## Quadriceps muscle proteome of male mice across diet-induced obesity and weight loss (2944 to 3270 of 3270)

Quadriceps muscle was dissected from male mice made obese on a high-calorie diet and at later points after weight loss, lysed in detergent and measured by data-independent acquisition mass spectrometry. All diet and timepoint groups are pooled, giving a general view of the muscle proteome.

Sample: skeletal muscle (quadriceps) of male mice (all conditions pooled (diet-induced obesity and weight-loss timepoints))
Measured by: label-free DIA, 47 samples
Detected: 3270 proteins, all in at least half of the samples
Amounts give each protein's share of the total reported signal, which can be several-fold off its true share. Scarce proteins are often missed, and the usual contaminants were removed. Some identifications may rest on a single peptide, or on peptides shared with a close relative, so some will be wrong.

Cytochrome c oxidase subunit 8B, mitochondrial (Cox8b) | 2.5 ppm, seen in 33 of 47
Small ribosomal subunit protein uS11m (Mrps11) | 2.5 ppm, seen in 40 of 47
m7GpppX diphosphatase (Dcps) | 2.5 ppm
Chaperone Ric-8A (Ric8a) | 2.5 ppm, seen in 46 of 47
Selenoprotein W (Selenow) | 2.5 ppm
Coiled-coil and C2 domain-containing protein 1B (Cc2d1b) | 2.5 ppm
Cleavage and polyadenylation specificity factor subunit 3 (Cpsf3) | 2.5 ppm, seen in 45 of 47
Junction plakoglobin (Jup) | 2.5 ppm
Tight junction protein 1 (Tjp1) | 2.5 ppm
Complement component C8 gamma chain (C8g) | 2.5 ppm, seen in 30 of 47
SPARC-like protein 1 (Sparcl1) | 2.5 ppm
Nucleolar RNA helicase 2 (Ddx21) | 2.5 ppm, seen in 44 of 47
Kinesin light chain 4 (Klc4) | 2.5 ppm, seen in 45 of 47
Nuclear pore glycoprotein p62 (Nup62) | 2.5 ppm, seen in 45 of 47
Glycogen phosphorylase, liver form (Pygl) | 2.5 ppm, seen in 41 of 47
Testis-expressed protein 2 (Tex2) | 2.5 ppm, seen in 40 of 47
General transcription factor II-I (Gtf2i) | 2.5 ppm, seen in 41 of 47
Calcium uptake protein 3, mitochondrial (Micu3) | 2.5 ppm, seen in 31 of 47
E3 ubiquitin-protein ligase UBR1 (Ubr1) | 2.5 ppm
ATP-dependent RNA helicase DDX18 (Ddx18) | 2.5 ppm
Small integral membrane protein 11 (Smim11) | 2.5 ppm, seen in 40 of 47
Baculoviral IAP repeat-containing protein 3 (Birc3) | 2.4 ppm, seen in 32 of 47
Brain acid soluble protein 1 (Basp1) | 2.4 ppm
Pericentriolar material 1 protein (Pcm1) | 2.4 ppm, seen in 45 of 47
RAB7A-interacting MON1-CCZ1 complex subunit 1 (Rimoc1) | 2.4 ppm, seen in 43 of 47
Sterol-4-alpha-carboxylate 3-dehydrogenase, decarboxylating (Nsdhl) | 2.4 ppm, seen in 32 of 47
Structural maintenance of chromosomes protein 3 (Smc3) | 2.4 ppm
Autophagy protein 5 (Atg5) | 2.4 ppm, seen in 45 of 47
Rab-interacting lysosomal protein (Rilp) | 2.4 ppm
Charged multivesicular body protein 7 (Chmp7) | 2.4 ppm, seen in 42 of 47
SCY1-like protein 2 (Scyl2) | 2.4 ppm, seen in 29 of 47
Papilin (Papln) | 2.4 ppm, seen in 39 of 47
Tyrosine--tRNA ligase, mitochondrial (Yars2) | 2.3 ppm
DENN domain-containing protein 4B (Dennd4b) | 2.3 ppm, seen in 44 of 47
CD99 antigen-like protein 2 (Cd99l2) | 2.3 ppm, seen in 42 of 47
DDRGK domain-containing protein 1 (Ddrgk1) | 2.3 ppm
Myeloid cell nuclear differentiation antigen-like protein (Mndal/Ifi211/Ifi205a) | 2.3 ppm, seen in 36 of 47
GDP-Man:Man(3)GlcNAc(2)-PP-Dol alpha-1,2-mannosyltransferase (Alg11) | 2.3 ppm, seen in 31 of 47
182 kDa tankyrase-1-binding protein (Tnks1bp1) | 2.3 ppm
Complement component C8 alpha chain (C8a) | 2.3 ppm, seen in 30 of 47
Thioredoxin reductase 3 (Txnrd3) | 2.3 ppm, seen in 39 of 47
Ferroportin (Slc40a1) | 2.3 ppm, seen in 38 of 47
Nonsense-mediated mRNA decay factor SMG9 (Smg9) | 2.3 ppm, seen in 38 of 47
ELMO domain-containing protein 2 (Elmod2) | 2.2 ppm, seen in 40 of 47
Phenylalanine--tRNA ligase, mitochondrial (Fars2) | 2.2 ppm, seen in 27 of 47
Unconventional myosin-Id (Myo1d) | 2.2 ppm
Vacuolar protein sorting-associated protein 37A (Vps37a) | 2.2 ppm
Disks large homolog 5 (Dlg5) | 2.2 ppm, seen in 25 of 47
Cullin-4B (Cul4b) | 2.2 ppm, seen in 45 of 47
WD40 repeat-containing protein SMU1 (Smu1) | 2.2 ppm, seen in 43 of 47
Ubiquitin domain-containing protein UBFD1 (Ubfd1) | 2.2 ppm, seen in 24 of 47
UDP-N-acetylglucosamine transferase subunit ALG14 (Alg14) | 2.2 ppm, seen in 35 of 47
Large neutral amino acids transporter small subunit 2 (Slc7a8) | 2.2 ppm, seen in 39 of 47
Translocation protein SEC62 (Sec62) | 2.2 ppm
Splicing factor U2AF 35 kDa subunit (U2af1) | 2.2 ppm, seen in 45 of 47
Charged multivesicular body protein 1a (Chmp1a) | 2.2 ppm, seen in 43 of 47
Cytoplasmic tRNA 2-thiolation protein 2 (Ctu2) | 2.2 ppm
Protein tyrosine phosphatase type IVA 3 (Ptp4a3) | 2.2 ppm
Programmed cell death protein 2 (Pdcd2) | 2.2 ppm, seen in 40 of 47
ADP-ribose pyrophosphatase, mitochondrial (Nudt9) | 2.2 ppm, seen in 45 of 47
Thyroid hormone receptor-associated protein 3 (Thrap3) | 2.2 ppm
Charged multivesicular body protein 6 (Chmp6) | 2.2 ppm, seen in 28 of 47
ATP-dependent RNA helicase DHX15 (Dhx15) | 2.2 ppm
Tubulin-specific chaperone D (Tbcd) | 2.2 ppm
TSC22 domain family protein 1 (Tsc22d1) | 2.2 ppm, seen in 43 of 47
Insulin receptor (Insr) | 2.2 ppm, seen in 46 of 47
BolA-like protein 3 (Bola3) | 2.1 ppm, seen in 41 of 47
Thiopurine S-methyltransferase (Tpmt) | 2.1 ppm
Major urinary protein 20 (Mup20) | 2.1 ppm, seen in 45 of 47
Endophilin-B2 (Sh3glb2) | 2.1 ppm, seen in 46 of 47
ATP-dependent RNA helicase DHX29 (Dhx29) | 2.1 ppm
Calcipressin-1 (Rcan1) | 2.1 ppm, seen in 34 of 47
Reticulocalbin-3 (Rcn3) | 2.1 ppm, seen in 43 of 47
RAC-alpha serine/threonine-protein kinase (Akt1) | 2.1 ppm, seen in 36 of 47
NFX1-type zinc finger-containing protein 1 (Znfx1) | 2.1 ppm
Coiled-coil domain-containing protein 6 (Ccdc6) | 2.1 ppm, seen in 31 of 47
Complement component C9 (C9) | 2.1 ppm, seen in 29 of 47
Vacuolar protein sorting-associated protein 51 homolog (Vps51) | 2.1 ppm, seen in 44 of 47
Spartin (Spart) | 2.1 ppm, seen in 44 of 47
Cytochrome P450 4B1 (Cyp4b1) | 2.1 ppm
Paralemmin-1 (Palm) | 2.1 ppm
Deoxyribonuclease TATDN1 (Tatdn1) | 2 ppm, seen in 29 of 47
UPF0449 protein C19orf25 homolog (Q9D7E4) | 2 ppm, seen in 45 of 47
Elongator complex protein 4 (Elp4) | 2 ppm
Membrane-bound acylglycerophosphatidylinositol O-acyltransferase MBOAT7 (Mboat7) | 2 ppm, seen in 46 of 47
Eukaryotic translation initiation factor 4E-binding protein 2 (Eif4ebp2) | 2 ppm
Ig heavy chain V region MOPC 47A (P01786) | 2 ppm, seen in 35 of 47
Succinate dehydrogenase assembly factor 2, mitochondrial (Sdhaf2) | 2 ppm, seen in 31 of 47
GDP-D-glucose phosphorylase 1 (Gdpgp1) | 2 ppm, seen in 45 of 47
DnaJ homolog subfamily B member 6 (Dnajb6) | 2 ppm, seen in 45 of 47
Signal transducer and activator of transcription 1 (Stat1) | 2 ppm, seen in 41 of 47
Cadherin-5 (Cdh5) | 2 ppm, seen in 42 of 47
RNA-binding protein 8A (Rbm8a) | 2 ppm, seen in 40 of 47
Peroxisomal bifunctional enzyme (Ehhadh) | 2 ppm
Disabled homolog 2 (Dab2) | 2 ppm, seen in 45 of 47
Solute carrier family 23 member 3 (Slc23a3) | 2 ppm, seen in 26 of 47
Integrin alpha-M (Itgam) | 2 ppm, seen in 37 of 47
Endoplasmic reticulum-Golgi intermediate compartment protein 1 (Ergic1) | 2 ppm, seen in 27 of 47
G-protein coupled receptor 83 (Gpr83) | 2 ppm, seen in 44 of 47
Major facilitator superfamily domain-containing protein 3 (Mfsd3) | 2 ppm
Microtubule-associated serine/threonine-protein kinase 4 (Mast4) | 2 ppm
U6 snRNA-associated Sm-like protein LSm6 (Lsm6) | 2 ppm, seen in 30 of 47
N-acetyl-D-glucosamine kinase (Nagk) | 2 ppm, seen in 33 of 47
Glucocorticoid receptor (Nr3c1) | 1.9 ppm
Acyl-CoA:lysophosphatidylglycerol acyltransferase 1 (Lpgat1) | 1.9 ppm, seen in 36 of 47
Ubiquitin conjugation factor E4 B (Ube4b) | 1.9 ppm, seen in 41 of 47
Lysosomal acid phosphatase (Acp2) | 1.9 ppm, seen in 39 of 47
Helicase POLQ-like (Helq) | 1.9 ppm, seen in 41 of 47
Pyrroline-5-carboxylate reductase 3 (Pycr3) | 1.9 ppm, seen in 33 of 47
TRIO and F-actin-binding protein (Triobp) | 1.9 ppm, seen in 45 of 47
FHF complex subunit HOOK interacting protein 2A (Fhip2a) | 1.9 ppm
Glutamyl-tRNA(Gln) amidotransferase subunit B, mitochondrial (Gatb) | 1.9 ppm, seen in 29 of 47
Alpha-1-acid glycoprotein 2 (Orm2) | 1.9 ppm
Ribonucleoside-diphosphate reductase large subunit (Rrm1) | 1.9 ppm, seen in 42 of 47
UDP-N-acetylhexosamine pyrophosphorylase (Uap1) | 1.9 ppm, seen in 25 of 47
Steroid hormone receptor ERR1 (Esrra/Esrrb) | 1.9 ppm, seen in 46 of 47
Dymeclin (Dym) | 1.8 ppm, seen in 33 of 47
WD repeat domain phosphoinositide-interacting protein 1 (Wipi1) | 1.8 ppm, seen in 40 of 47
Exocyst complex component 7 (Exoc7) | 1.8 ppm
OTU domain-containing protein 4 (Otud4) | 1.8 ppm
Peroxidasin homolog (Pxdn) | 1.8 ppm, seen in 42 of 47
N-acetylated-alpha-linked acidic dipeptidase 2 (Naalad2) | 1.8 ppm, seen in 36 of 47
RNA polymerase II-associated protein 3 (Rpap3) | 1.8 ppm, seen in 41 of 47
Sorting nexin-14 (Snx14) | 1.8 ppm, seen in 43 of 47
Glutamine amidotransferase-like class 1 domain-containing protein 1 (Gatd1) | 1.8 ppm, seen in 31 of 47
Optineurin (Optn) | 1.8 ppm, seen in 39 of 47
Large ribosomal subunit protein mL40 (Mrpl40) | 1.8 ppm
X-ray repair cross-complementing protein 5 (Xrcc5) | 1.8 ppm, seen in 42 of 47
Stromal interaction molecule 2 (Stim2) | 1.8 ppm, seen in 44 of 47
Epsin-2 (Epn2) | 1.7 ppm
Bone morphogenetic protein 7 (Bmp7/Bmp5) | 1.7 ppm
Early endosome antigen 1 (Eea1) | 1.7 ppm
E3 ubiquitin-protein ligase ZNF598 (Znf598) | 1.7 ppm
Ig heavy chain V region 1-62-3 (Ighv1-62-3/Ighv1-72) | 1.7 ppm, seen in 24 of 47
Ankyrin repeat and SOCS box protein 4 (Asb4) | 1.7 ppm
Xyloside xylosyltransferase 1 (Xxylt1) | 1.7 ppm, seen in 41 of 47
Drebrin (Dbn1) | 1.7 ppm, seen in 43 of 47
Dual E2 ubiquitin-conjugating enzyme/E3 ubiquitin-protein ligase BIRC6 (Birc6) | 1.7 ppm
Prostacyclin synthase (Ptgis) | 1.7 ppm, seen in 28 of 47
Threonine--tRNA ligase, mitochondrial (Tars2) | 1.7 ppm, seen in 45 of 47
Alpha-taxilin (Txlna) | 1.7 ppm
Large ribosomal subunit protein mL37 (Mrpl37) | 1.6 ppm, seen in 32 of 47
Leucyl-cystinyl aminopeptidase (Lnpep) | 1.6 ppm
Nuclear mitotic apparatus protein 1 (Numa1) | 1.6 ppm
Serine/threonine-protein kinase WNK2 (Wnk2) | 1.6 ppm, seen in 29 of 47
5'-AMP-activated protein kinase subunit gamma-2 (Prkag2) | 1.6 ppm, seen in 25 of 47
CMRF35-like molecule 9 (Cd300lg) | 1.6 ppm, seen in 42 of 47
3-keto-steroid reductase/17-beta-hydroxysteroid dehydrogenase 7 (Hsd17b7) | 1.6 ppm, seen in 29 of 47
Hamartin (Tsc1) | 1.6 ppm
Protein arginine N-methyltransferase 3 (Prmt3) | 1.6 ppm, seen in 26 of 47
DENN domain-containing protein 2C (Dennd2c) | 1.6 ppm, seen in 24 of 47
Nck-associated protein 1 (Nckap1) | 1.6 ppm, seen in 39 of 47
Single-pass membrane and coiled-coil domain-containing protein 1 (Smco1) | 1.6 ppm, seen in 33 of 47
Serine/arginine-rich splicing factor 4 (Srsf4) | 1.6 ppm, seen in 24 of 47
ATP-binding cassette sub-family B member 10, mitochondrial (Abcb10) | 1.5 ppm, seen in 29 of 47
TBC1 domain family member 4 (Tbc1d4) | 1.5 ppm, seen in 46 of 47
Microtubule-associated protein 1S (Map1s) | 1.5 ppm, seen in 46 of 47
Zinc finger protein ZPR1 (Zpr1) | 1.5 ppm, seen in 40 of 47
Galectin-3-binding protein (Lgals3bp) | 1.5 ppm, seen in 39 of 47
Cell division cycle 5-like protein (Cdc5l) | 1.5 ppm, seen in 33 of 47
Proton-coupled zinc antiporter SLC30A9, mitochondrial (Slc30a9) | 1.5 ppm, seen in 44 of 47
Exocyst complex component 6 (Exoc6) | 1.5 ppm, seen in 45 of 47
Ras-related protein Rab-28 (Rab28) | 1.5 ppm, seen in 28 of 47
Peroxisomal membrane protein PEX16 (Pex16) | 1.5 ppm, seen in 45 of 47
Adenylosuccinate synthetase isozyme 2 (Adss2) | 1.5 ppm, seen in 24 of 47
Major urinary protein 2 (Mup2) | 1.4 ppm, seen in 38 of 47
STE20-related kinase adapter protein beta (Stradb) | 1.4 ppm
Tubulin-specific chaperone E (Tbce) | 1.4 ppm, seen in 38 of 47
Vacuolar protein sorting-associated protein 33A (Vps33a) | 1.4 ppm
Eosinophil peroxidase (Epx) | 1.4 ppm, seen in 39 of 47
Zinc finger protein-like 1 (Zfpl1) | 1.4 ppm
Histone acetyltransferase KAT5 (Kat5) | 1.4 ppm, seen in 34 of 47
Lipoyl synthase, mitochondrial (Lias) | 1.4 ppm, seen in 38 of 47
Mitogen-activated protein kinase kinase kinase kinase 5 (Map4k5) | 1.4 ppm, seen in 44 of 47
Ankyrin repeat domain-containing protein 13D (Ankrd13d/Ankrd13a) | 1.4 ppm, seen in 46 of 47
Protein AMBP (Ambp) | 1.4 ppm, seen in 45 of 47
Golgi-associated plant pathogenesis-related protein 1 (Glipr2) | 1.4 ppm, seen in 25 of 47
Guanylate cyclase soluble subunit beta-1 (Gucy1b1) | 1.4 ppm
Uncharacterized protein C16orf90 homolog (Q8BT88) | 1.4 ppm, seen in 30 of 47
Translation initiation factor eIF2 assembly protein (Cdc123) | 1.4 ppm, seen in 32 of 47
Hepatocyte growth factor-regulated tyrosine kinase substrate (Hgs) | 1.4 ppm, seen in 44 of 47
Catenin beta-1 (Ctnnb1) | 1.3 ppm, seen in 44 of 47
Patatin-like phospholipase domain-containing protein 7 (Pnpla7) | 1.3 ppm, seen in 36 of 47
Cytoplasmic polyadenylation element-binding protein 3 (Cpeb3/Cpeb2) | 1.3 ppm
Complement factor H (Cfh) | 1.3 ppm, seen in 45 of 47
Rho guanine nucleotide exchange factor 1 (Arhgef1) | 1.3 ppm
Golgi SNAP receptor complex member 2 (Gosr2) | 1.3 ppm, seen in 27 of 47
Kinesin-like protein KIF13A (Kif13a) | 1.3 ppm, seen in 45 of 47
Myocyte-specific enhancer factor 2A (Mef2a/Mef2d/Mef2c) | 1.3 ppm, seen in 35 of 47
Separin (Espl1) | 1.3 ppm, seen in 32 of 47
Small ribosomal subunit protein bS6m (Mrps6) | 1.3 ppm, seen in 43 of 47
ERO1-like protein alpha (Ero1a) | 1.3 ppm, seen in 46 of 47
Protein canopy homolog 3 (Cnpy3) | 1.3 ppm, seen in 44 of 47
Neuferricin (Cyb5d2) | 1.3 ppm, seen in 41 of 47
Protein zer-1 homolog (Zer1) | 1.3 ppm, seen in 45 of 47
KN motif and ankyrin repeat domain-containing protein 3 (Kank3) | 1.2 ppm, seen in 26 of 47
Coiled-coil domain-containing protein 9B (Ccdc9b) | 1.2 ppm, seen in 27 of 47
RNA binding protein fox-1 homolog 3 (Rbfox3/Rbfox2/Rbfox1) | 1.2 ppm, seen in 41 of 47
Sphingosine-1-phosphate lyase 1 (Sgpl1) | 1.2 ppm, seen in 28 of 47
RNA-binding protein 15 (Rbm15) | 1.2 ppm, seen in 37 of 47
Peripherin (Prph) | 1.2 ppm, seen in 38 of 47
Alpha-L-iduronidase (Idua) | 1.2 ppm, seen in 43 of 47
Protein Smaug homolog 1 (Samd4a) | 1.2 ppm
U4/U6.U5 tri-snRNP-associated protein 1 (Sart1) | 1.2 ppm, seen in 46 of 47
A disintegrin and metalloproteinase with thrombospondin motifs 1 (Adamts1) | 1.2 ppm, seen in 27 of 47
Interferon regulatory factor 2-binding protein 2 (Irf2bp2) | 1.2 ppm, seen in 34 of 47
Protein disulfide isomerase Creld1 (Creld1) | 1.2 ppm, seen in 28 of 47
Protein AAR2 homolog (Aar2) | 1.2 ppm, seen in 38 of 47
ATP-dependent zinc metalloprotease YME1L1 (Yme1l1) | 1.1 ppm, seen in 39 of 47
Cell cycle control protein 50A (Tmem30a) | 1.1 ppm, seen in 44 of 47
MAGUK p55 subfamily member 3 (Mpp3) | 1.1 ppm
GTPase IMAP family member 8 (Gimap8) | 1.1 ppm, seen in 41 of 47
WD repeat-containing protein 7 (Wdr7) | 1.1 ppm
NADPH:adrenodoxin oxidoreductase, mitochondrial (Fdxr) | 1.1 ppm, seen in 43 of 47
Ankyrin repeat and SOCS box protein 14 (Asb14) | 1.1 ppm, seen in 44 of 47
Geranylgeranyl transferase type-1 subunit beta (Pggt1b) | 1.1 ppm
Intracellular hyaluronan-binding protein 4 (Habp4) | 1.1 ppm, seen in 45 of 47
Ligand-dependent nuclear receptor corepressor-like protein (Lcorl) | 1.1 ppm, seen in 46 of 47
Nuclear cap-binding protein subunit 1 (Ncbp1) | 1.1 ppm
WASH complex subunit 5 (Washc5) | 1.1 ppm, seen in 39 of 47
Protein IMPACT (Impact) | 1.1 ppm
CCR4-NOT transcription complex subunit 1 (Cnot1) | 1.1 ppm, seen in 45 of 47
Cytochrome P450 2U1 (Cyp2u1) | 1 ppm, seen in 45 of 47
Protein Njmu-R1 (Q9CYI0) | 1 ppm, seen in 44 of 47
Beta-mannosidase (Manba) | 1 ppm, seen in 41 of 47
Diacylglycerol lipase-beta (Daglb) | 0.98 ppm, seen in 42 of 47
Volume-regulated anion channel subunit LRRC8C (Lrrc8c) | 0.97 ppm, seen in 42 of 47
Multiple coagulation factor deficiency protein 2 homolog (Mcfd2) | 0.97 ppm, seen in 37 of 47
Phosphatidylinositol 4-phosphate 5-kinase type-1 alpha (Pip5k1a) | 0.97 ppm, seen in 28 of 47
Uridine 5'-monophosphate synthase (Umps) | 0.96 ppm, seen in 28 of 47
Protein SERAC1 (Serac1) | 0.96 ppm, seen in 32 of 47
Delta-1-pyrroline-5-carboxylate synthase (Aldh18a1) | 0.95 ppm, seen in 31 of 47
Cell adhesion molecule 3 (Cadm3) | 0.95 ppm, seen in 30 of 47
Uncharacterized protein C1orf21 homolog (Q8K207) | 0.94 ppm, seen in 44 of 47
Chitobiosyldiphosphodolichol beta-mannosyltransferase (Alg1) | 0.94 ppm, seen in 46 of 47
Adenylyltransferase and sulfurtransferase MOCS3 (Mocs3) | 0.94 ppm, seen in 36 of 47
Presenilin-associated rhomboid-like protein, mitochondrial (Parl) | 0.94 ppm, seen in 25 of 47
Torsin-1A-interacting protein 2 (Tor1aip2) | 0.93 ppm, seen in 33 of 47
RB1-inducible coiled-coil protein 1 (Rb1cc1) | 0.92 ppm, seen in 33 of 47
Alkyldihydroxyacetonephosphate synthase, peroxisomal (Agps) | 0.92 ppm, seen in 46 of 47
Myelin-associated glycoprotein (Mag) | 0.92 ppm, seen in 29 of 47
Cell division cycle protein 16 homolog (Cdc16) | 0.92 ppm
Nucleoporin NUP188 (Nup188) | 0.88 ppm, seen in 34 of 47
Lysosomal acid lipase/cholesteryl ester hydrolase (Lipa) | 0.87 ppm, seen in 26 of 47
Rab proteins geranylgeranyltransferase component A 1 (Chm) | 0.86 ppm, seen in 35 of 47
Focadhesin (Focad) | 0.84 ppm, seen in 25 of 47
CDKN2A-interacting protein (Cdkn2aip) | 0.84 ppm, seen in 38 of 47
Myosin phosphatase Rho-interacting protein (Mprip) | 0.82 ppm, seen in 40 of 47
X-ray repair cross-complementing protein 6 (Xrcc6) | 0.82 ppm
Microtubule-actin cross-linking factor 1, isoforms 1/2/3/4 (Macf1) | 0.81 ppm, seen in 44 of 47
Protein Z-dependent protease inhibitor (Serpina10) | 0.8 ppm, seen in 27 of 47
Transcription factor p65 (Rela) | 0.79 ppm, seen in 40 of 47
Peroxisomal acyl-coenzyme A oxidase 3 (Acox3) | 0.79 ppm, seen in 40 of 47
Interferon-related developmental regulator 1 (Ifrd1) | 0.78 ppm, seen in 39 of 47
55 kDa erythrocyte membrane protein (Mpp1) | 0.77 ppm, seen in 36 of 47
Myelin expression factor 2 (Myef2) | 0.77 ppm, seen in 36 of 47
DNA-directed RNA polymerases I, II, and III subunit RPABC1 (Polr2e) | 0.77 ppm, seen in 36 of 47
E3 ubiquitin-protein ligase PPP1R11 (Ppp1r11) | 0.76 ppm, seen in 41 of 47
Solute carrier family 35 member B1 (Slc35b1) | 0.76 ppm, seen in 24 of 47
Bystin (Bysl) | 0.75 ppm, seen in 34 of 47
Large ribosomal subunit protein uL30m (Mrpl30) | 0.75 ppm, seen in 35 of 47
Mechanosensitive cation channel TMEM63B (Tmem63b) | 0.74 ppm, seen in 36 of 47
Proteasome assembly chaperone 4 (Psmg4) | 0.72 ppm
Sal-like protein 2 (Sall2) | 0.71 ppm, seen in 41 of 47
Alpha-1,2-mannosyltransferase ALG9 (Alg9) | 0.71 ppm, seen in 37 of 47
R3H domain-containing protein 2 (R3hdm2) | 0.69 ppm, seen in 42 of 47
RNA-binding protein 39 (Rbm39) | 0.69 ppm, seen in 33 of 47
2-hydroxyacyl-CoA lyase 1 (Hacl1) | 0.69 ppm
Insulin receptor substrate 1 (Irs1) | 0.68 ppm, seen in 41 of 47
Retinoic acid receptor RXR-gamma (Rxrg) | 0.68 ppm, seen in 33 of 47
Protein O-mannosyl-transferase 2 (Pomt2) | 0.68 ppm, seen in 32 of 47
Adenine nucleotide translocase lysine N-methyltransferase (Antkmt) | 0.65 ppm, seen in 27 of 47
MICOS complex subunit Mic25 (Chchd6) | 0.65 ppm, seen in 43 of 47
Beta-adrenergic receptor kinase 1 (Grk2) | 0.62 ppm, seen in 43 of 47
MTOR-associated protein MEAK7 (Meak7) | 0.61 ppm
Somatostatin receptor type 3 (Sstr3) | 0.6 ppm, seen in 42 of 47
Zinc finger CCCH domain-containing protein 11A (Zc3h11a) | 0.59 ppm, seen in 43 of 47
High mobility group nucleosome-binding domain-containing protein 5 (Hmgn5) | 0.59 ppm
WD repeat-containing protein 91 (Wdr91) | 0.58 ppm, seen in 33 of 47
Latent-transforming growth factor beta-binding protein 1 (Ltbp1) | 0.58 ppm, seen in 44 of 47
26S proteasome non-ATPase regulatory subunit 10 (Psmd10) | 0.58 ppm, seen in 28 of 47
Oxysterol-binding protein-related protein 6 (Osbpl6) | 0.56 ppm, seen in 32 of 47
Plexin domain-containing protein 2 (Plxdc2) | 0.56 ppm, seen in 28 of 47
Carboxypeptidase Q (Cpq) | 0.55 ppm, seen in 25 of 47
p21-activated protein kinase-interacting protein 1 (Pak1ip1) | 0.55 ppm, seen in 35 of 47
RUN and FYVE domain-containing protein 1 (Rufy1) | 0.54 ppm, seen in 34 of 47
Inner nuclear membrane protein Man1 (Lemd3) | 0.54 ppm, seen in 46 of 47
BSD domain-containing protein 1 (Bsdc1) | 0.53 ppm, seen in 33 of 47
Elongator complex protein 1 (Elp1) | 0.52 ppm, seen in 36 of 47
Fragile X messenger ribonucleoprotein 1 (Fmr1) | 0.51 ppm, seen in 38 of 47
Disabled homolog 2-interacting protein (Dab2ip) | 0.49 ppm, seen in 30 of 47
Synaptosomal-associated protein 47 (Snap47) | 0.48 ppm, seen in 24 of 47
Y-box-binding protein 2 (Ybx2) | 0.47 ppm, seen in 25 of 47
Secretory carrier-associated membrane protein 1 (Scamp1) | 0.47 ppm, seen in 30 of 47
GTP-binding protein Rit1 (Rit1) | 0.47 ppm, seen in 33 of 47
Protein zyg-11 homolog B (Zyg11b) | 0.46 ppm, seen in 41 of 47
Negative elongation factor B (Nelfb) | 0.46 ppm, seen in 32 of 47
HEAT repeat-containing protein 5B (Heatr5b) | 0.45 ppm, seen in 38 of 47
Splicing regulator ARVCF (Arvcf) | 0.45 ppm, seen in 39 of 47
HEAT repeat-containing protein 6 (Heatr6) | 0.44 ppm, seen in 39 of 47
ADP-ribose glycohydrolase OARD1 (Oard1) | 0.44 ppm, seen in 42 of 47
Ribosome quality control complex subunit TCF25 (Tcf25) | 0.42 ppm, seen in 27 of 47
Eukaryotic translation initiation factor 4E type 2 (Eif4e2) | 0.41 ppm, seen in 25 of 47
ELKS/Rab6-interacting/CAST family member 1 (Erc1) | 0.41 ppm, seen in 24 of 47
H/ACA ribonucleoprotein complex subunit 2 (Nhp2) | 0.4 ppm, seen in 31 of 47
Cleavage and polyadenylation specificity factor subunit 5 (Nudt21) | 0.4 ppm, seen in 28 of 47
AP-3 complex subunit beta-1 (Ap3b1) | 0.39 ppm, seen in 29 of 47
Bis(monoacylglycero)phosphate synthase CLN5 (Cln5) | 0.38 ppm, seen in 28 of 47
Serine/threonine-protein kinase TAO1 (Taok1) | 0.33 ppm, seen in 30 of 47
RNA-binding protein Raly (Raly) | 0.31 ppm, seen in 46 of 47
THO complex subunit 7 homolog (Thoc7) | 0.3 ppm, seen in 41 of 47
Rho GTPase-activating protein 6 (Arhgap6) | 0.28 ppm, seen in 24 of 47
Rho guanine nucleotide exchange factor 17 (Arhgef17) | 0.25 ppm, seen in 38 of 47
Suppressor of tumorigenicity 7 protein (St7) | 0.24 ppm, seen in 27 of 47
Magnesium transporter MRS2 homolog, mitochondrial (Mrs2) | 0.22 ppm, seen in 27 of 47
Ig heavy chain V region 102 (P01750) | 0.2 ppm, seen in 31 of 47
Parafibromin (Cdc73) | 0.18 ppm, seen in 30 of 47
Zinc finger C3HC-type protein 1 (Zc3hc1) | 0.17 ppm, seen in 28 of 47
DnaJ homolog subfamily C member 16 (Dnajc16) | 0.17 ppm, seen in 32 of 47
SPRY domain-containing protein 7 (Spryd7) | 0.16 ppm, seen in 25 of 47
Band 4.1-like protein 3 (Epb41l3) | 0.16 ppm, seen in 25 of 47
Katanin p60 ATPase-containing subunit A1 (Katna1) | 0.12 ppm, seen in 31 of 47
N(6)-adenosine-methyltransferase catalytic subunit METTL3 (Mettl3) | 0.088 ppm, seen in 37 of 47
Kelch-like protein 8 (Klhl8) | 0.086 ppm, seen in 28 of 47
Zinc finger protein 830 (Znf830) | 0.082 ppm, seen in 26 of 47
Cilia- and flagella-associated protein 100 (Cfap100) | 0.07 ppm, seen in 25 of 47
LIM domain and actin-binding protein 1 (Lima1) | 0.056 ppm, seen in 24 of 47